# Atp1a4 – Sodium/potassium-transporting ATPase subunit alpha-4, Mus musculus [Q9WV27]

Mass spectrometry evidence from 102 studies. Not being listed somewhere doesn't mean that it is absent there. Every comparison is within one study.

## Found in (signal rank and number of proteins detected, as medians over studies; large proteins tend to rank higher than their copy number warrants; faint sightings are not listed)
- sperm | #47 of 4200 (3 studies, 40 to 82)
- colon (Mus musculus with Citrobacter rodentium) | #330 of 4700 (1 study)
- cardiomyocytes | #580 of 3500 (2 studies, 400 to 750)
- testis | #790 of 4400 (6 studies, 95 to 1400)
- Th2 cells | #1300 of 7100 (1 study)
- tendon | #720 of 2300 (1 study)
- cerebral cortex | #1300 of 6700 (4 studies, 660 to 2300)
- colonic mucus | #650 of 1500 (1 study)
- frontal cortex | #1100 of 4200 (1 study)
- GT1-7 cells | #1000 of 3700 (1 study)
- cortical GFP-negative cells | #1000 of 3200 (1 study)
- kidney | #1500 of 6600 (9 studies, middle half 1300 to 4500)
- intestinal villus | #640 of 1000 (1 study)
- glomerulus | #1600 of 6200 (2 studies, 730 to 2500)
- hippocampal neurons | #1900 of 8000 (1 study)
- cerebellum | #1700 of 6000 (3 studies, 310 to 3500)
- pluripotent stem cells | #1900 of 7000 (1 study)
- hippocampus | #1900 of 6600 (9 studies, middle half 590 to 3300)
- CGR8 cells | #1900 of 6000 (1 study)
- Th17 cells | #1500 of 3100 (1 study)
- brain | #2500 of 6800 (10 studies, middle half 1600 to 3800)
- thoracic aorta | #2800 of 7900 (1 study)
- MII oocytes | #2300 of 5200 (2 studies, 2200 to 2500)
- prefrontal cortex | #2500 of 6200 (1 study)
- Hoxb8-derived macrophages | #2100 of 4300 (1 study)
- epididymal white adipose tissue | #2300 of 4400 (1 study)
- microglia | #3000 of 7800 (2 studies, 2300 to 3700)
- late 2-cell embryo | #2500 of 5200 (2 studies, 2300 to 2800)
- cortex | #2500 of 4200 (1 study)
- bone marrow-derived macrophages | #3100 of 6400 (2 studies, 2700 to 3400)
- late 1-cell embryo | #2800 of 5200 (2 studies, 2300 to 3300)
- retina | #3200 of 6700 (2 studies, 2600 to 3800)
- hypothalamus | #3200 of 6800 (2 studies, 2000 to 4500)
- heart | #2900 of 5300 (6 studies, 1700 to 4300)
- olfactory bulb | #2400 of 3600 (1 study)
- liver | #3000 of 4700 (9 studies, middle half 2200 to 3100)
- heart left ventricle | #2800 of 4200 (1 study)
- round spermatids | #3200 of 5200 (1 study)
- small intestine | #3900 of 6900 (1 study)
- stomach | #4400 of 8000 (2 studies, 4000 to 4800)
- striatum | #5000 of 8800 (1 study)
- thalamus | #5500 of 8800 (1 study)

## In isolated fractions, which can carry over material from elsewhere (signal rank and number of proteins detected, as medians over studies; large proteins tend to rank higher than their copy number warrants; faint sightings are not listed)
- testis, extracellular vesicles | #55 of 500 (1 study)
- cultured cancer cell lines, extracellular vesicles | #180 of 1400 (1 study)
- Melan-A cells, extracellular vesicles | #170 of 830 (1 study)
- brain, synaptosomes | #270 of 1800 (1 study)
- GT1-7 cells, light organelle pellet | #670 of 3500 (1 study)
- bone marrow, membranes | #1100 of 8900 (1 study)
- inferior colliculus, synaptosome-enriched P2 fraction | #970 of 4700 (1 study)

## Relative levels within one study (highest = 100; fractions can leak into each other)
- cerebellum 100, cerebral cortex 42, hippocampus 41
- fractions of 4T1 cells: 2800 g pellet 100, motile vesicles 77, large extracellular vesicles 53, small extracellular vesicles 38, down to blebbisomes 24

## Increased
- whole aorta of Srf-floxed mice treated with tamoxifen; smooth muscle Srf knockout vs Cre-negative control: 1.8x (n=6)
- brain of C57BL/6J mice; 4 weeks vs 1 week of age: 2x (n=9)
- kidney of C57BL/6J mice; 4 weeks vs 1 week of age: 3.4x (n=10)
- mouse embryonic fibroblast (MEF) cells; osmotic stress (sucrose 450 mosm/L, 24 h) vs control medium, both mock transfected: 2.5x (n=5)
- RAW264.7-Dox-Cas9 mouse macrophage cells with Cas9 induced by doxycycline; Psmb7 knockout vs ROSA control knockout, both stimulated with LPS: 1.9x (n=3)

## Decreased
- primary B cells from mouse lymph nodes; activated vs naive: quantified only in Naive (n=3)
- CD19+ B cells sorted from lymph nodes of adult C57BL/6 mice; LPS and IL-4 (24 h) vs naive: quantified only in naive (n=3)
- B cells purified from lymph nodes of adult C57BL/6 mice; anti-CD40 + IL-4 (40 h) vs naive: 5.4x (n=3)
- B cells purified from lymph nodes of adult C57BL/6 mice; anti-IgM + anti-CD40 + IL-4 (40 h) vs naive: 1.8x (n=3)
- B cells purified from lymph nodes of adult C57BL/6 mice; anti-IgM + IL-4 (40 h) vs naive: 3.2x (n=3)
- kidney of mice with hepatocyte-specific Uox deletion and control mice; liver-specific Uox knockout vs control: 1.7x (n=6)
- liver tissue of adult male C57BL/6N mice on a high-fat diet vs liver tissue of adult male C57BL/6N mice on a chow diet; high-fat diet vs chow diet, both vehicle-treated: 1.5x (n=3)
- RAW264.7-Dox-Cas9 mouse macrophage cells with Cas9 induced by doxycycline; LPS vs untreated, in ROSA control knockout cells: 3x (n=3)
- testis of 11-month-old male mice; human aromatase overexpression (AROM+) vs wild type: 4x (n=3)
- testes of adult mice; Mov10l1 conditional knockout vs littermate control: 36x (n=5)
- testis of six-week-old male C57 mice; NHWD870 (4 mg/kg, 3 weeks) vs untreated: 1.7x (n=3)

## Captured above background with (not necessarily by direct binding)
- streptavidin pull-downs of biotinylated proteins from isolated cortical blood vessels of adult mice with astrocyte-specific AAV expression; astrocyte TurboID endfoot pull-down vs tdTomato control pull-down, both PBS-injected: quantified only in TurboID PBS (n=3)
- streptavidin pull-downs of biotinylated proteins from isolated cortical blood vessels of adult mice with astrocyte-specific AAV expression; astrocyte TurboID endfoot pull-down vs tdTomato control pull-down, both LPS-injected: quantified only in TurboID LPS (n=3)
- primary hippocampal neurons from wild-type neonatal mice cultured to DIV12, biotinylated by antibody-guided proximity labeling; anti-IgLON5 antibody-induced IgLON5 cluster proximity labeling vs control IgG labeling: 2.6x (n=4)
- streptavidin pull-downs of APEX2-biotinylated proteins from the striatum of adult mice with Anxa1-Cre-targeted dopamine axons; Anxa1-Cre APEX2 pull-down vs Cre-negative control, Lrrk2 G2019S vehicle: quantified only in G2019S vehicle (n=3)
- streptavidin pull-downs of APEX2-biotinylated proteins from the substantia nigra pars compacta of adult mice with Anxa1-Cre-targeted dopamine neurons; Anxa1-Cre APEX2 pull-down vs Cre-negative control, Lrrk2 G2019S vehicle: quantified only in G2019S vehicle (n=3)

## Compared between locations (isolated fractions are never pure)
- Mus musculus; Lgr5-high cells vs Lgr5-low cells: 2.3x lower (n=12)